# Proteome change from late one-cell to late two-cell mouse embryo

Late two-cell embryos are compared with late one-cell embryos, both from B6D2F1 matings cultured in KSOM. The interval covers the major wave of zygotic genome activation in mice, when many maternal RNAs and their binding proteins are removed.

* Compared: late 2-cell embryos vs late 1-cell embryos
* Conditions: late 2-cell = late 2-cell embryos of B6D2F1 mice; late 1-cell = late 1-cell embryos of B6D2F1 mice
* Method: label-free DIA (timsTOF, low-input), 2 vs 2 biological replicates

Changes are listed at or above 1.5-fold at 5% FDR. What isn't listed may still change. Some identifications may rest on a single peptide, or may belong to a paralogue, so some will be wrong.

Of 4614 proteins tested, 3 were higher and 59 lower in “late 2-cell” than in “late 1-cell”.

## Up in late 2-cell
Map1lc3b (Microtubule-associated protein 1 light chain 3 beta): 3.9-fold, 2/2 agree; H1-1 (Histone H1.1): 3.2-fold, 2/2 agree; Sh2d3c (SH2 domain-containing protein 3C): 2.4-fold, 2/2 agree.

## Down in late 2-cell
Igf2bp2 (Insulin-like growth factor 2 mRNA-binding protein 2): 30-fold, 2/2 agree; Ybx3 (Y-box-binding protein 3): 8.9-fold, 2/2 agree; Zar1 (Zygote arrest protein 1): 8.4-fold, 2/2 agree; Lamb1 (Laminin subunit beta-1): 7.3-fold, 2/2 agree; Gatad2a (Transcriptional repressor p66 alpha): 7-fold, 2/2 agree; Tbl3 (Transducin beta-like protein 3): 6.9-fold, 2/2 agree; Nkiras1 (NF-kappa-B inhibitor-interacting Ras-like protein 1): 6.7-fold, 2/2 agree; Ccdc117 (Coiled-coil domain-containing protein 117): 6.6-fold, 2/2 agree; Larp4b (La-related protein 4B): 6.4-fold, 2/2 agree; Hpf1 (Histone PARylation factor 1): 6.3-fold, 2/2 agree; Eif4enif1 (Eukaryotic translation initiation factor 4E transporter): 5.5-fold, 2/2 agree; Rbpms2 (RNA-binding protein with multiple splicing 2): 5.3-fold, 2/2 agree; Sall4 (Sal-like protein 4): 5-fold, 2/2 agree; Vps72 (Vacuolar protein sorting-associated protein 72 homolog): 4.8-fold, 2/2 agree; Ptges3 (Prostaglandin E synthase 3): 4.7-fold, 2/2 agree; Upf1 (Regulator of nonsense transcripts 1): 4.6-fold, 2/2 agree; Med20 (Mediator of RNA polymerase II transcription subunit 20): 4.5-fold, 2/2 agree; Lsm14b (Protein LSM14 homolog B): 4.5-fold, 2/2 agree; Daam1 (Disheveled-associated activator of morphogenesis 1): 4.5-fold, 2/2 agree; Zcchc8 (Zinc finger CCHC domain-containing protein 8): 4.4-fold, 2/2 agree; Patl2 (Protein PAT1 homolog 2): 4.2-fold, 2/2 agree; Diras2 (GTP-binding protein Di-Ras2): 4.1-fold, 2/2 agree; Cox16 (Cytochrome c oxidase assembly protein COX16 homolog, mitochondrial): 3.9-fold, 2/2 agree; Pttg1 (Securin): 3.8-fold, 2/2 agree; Mphosph6 (M-phase phosphoprotein 6): 3.7-fold, 2/2 agree; Fdft1 (Squalene synthase): 3.6-fold, 2/2 agree; Txndc12 (Thioredoxin domain-containing protein 12): 3.6-fold, 2/2 agree.
Napsa (Napsin-A): 3.4-fold, 2/2 agree; Naa40 (N-alpha-acetyltransferase 40): 3.4-fold, 2/2 agree; Oosp3 (Oocyte-secreted protein 3): 3.3-fold, 2/2 agree; Btg4 (Protein BTG4): 3.2-fold, 2/2 agree; Lrpap1 (Alpha-2-macroglobulin receptor-associated protein): 3.2-fold, 2/2 agree; Dsn1 (Kinetochore-associated protein DSN1 homolog): 3.2-fold, 2/2 agree; Wee2 (Wee1-like protein kinase 2): 3.1-fold, 2/2 agree; Elavl2 (ELAV-like protein 2): 3-fold, 2/2 agree; Ybx2 (Y-box-binding protein 2): 2.9-fold, 2/2 agree; Aurkc (Aurora kinase C): 2.8-fold, 2/2 agree; Igf2bp3 (Insulin-like growth factor 2 mRNA-binding protein 3): 2.7-fold, 2/2 agree; Ubap2 (Ubiquitin-associated protein 2): 2.6-fold, 2/2 agree; Esrp1 (Epithelial splicing regulatory protein 1): 2.6-fold, 2/2 agree; Zswim3 (Zinc finger SWIM domain-containing protein 3): 2.6-fold, 2/2 agree; Trim75 (Tripartite motif-containing protein 75): 2.5-fold, 2/2 agree; Ifrd1 (Interferon-related developmental regulator 1): 2.5-fold, 2/2 agree; Ovgp1 (Oviduct-specific glycoprotein): 2.5-fold, 2/2 agree; Cecr2 (Chromatin remodeling regulator CECR2): 2.4-fold, 2/2 agree; Uggt1 (UDP-glucose:glycoprotein glucosyltransferase 1): 2.4-fold, 2/2 agree; Ankrd17 (Ankyrin repeat domain-containing protein 17): 2.4-fold, 2/2 agree; Eif4e1b (Eukaryotic translation initiation factor 4E type 1B): 2.4-fold, 2/2 agree; Smu1 (WD40 repeat-containing protein SMU1): 2.4-fold, 2/2 agree; Pcm1 (Pericentriolar material 1 protein): 2.3-fold, 2/2 agree; Ero1b (ERO1-like protein beta): 2.3-fold, 2/2 agree; H1.8 (Histone H1.8): 2.3-fold, 2/2 agree; Chd4 (Chromodomain-helicase-DNA-binding protein 4): 2.2-fold, 2/2 agree; Nup35 (Nucleoporin NUP35): 2-fold, 2/2 agree.
Cpa1 (Carboxypeptidase A1): 1.9-fold, 2/2 agree; Atxn2l (Ataxin-2-like protein): 1.9-fold, 2/2 agree; Hmces (Abasic site processing protein HMCES): 1.8-fold, 2/2 agree; Depdc7 (DEP domain-containing protein 7): 1.8-fold, 2/2 agree; Rfpl4a (Ret finger protein-like 4A): 1.7-fold, 2/2 agree.

Most changes are decreases, led by maternal RNA-binding and storage proteins such as Igf2bp2, Ybx3, Zar1, Larp4b, Eif4enif1, Lsm14b, Patl2 and Rbpms2, fitting the clearance of the maternal program at this stage. Among the few increases, the somatic linker histone H1-1 rises, in line with the switch from oocyte-type to somatic chromatin, and the autophagy marker Map1lc3b also goes up.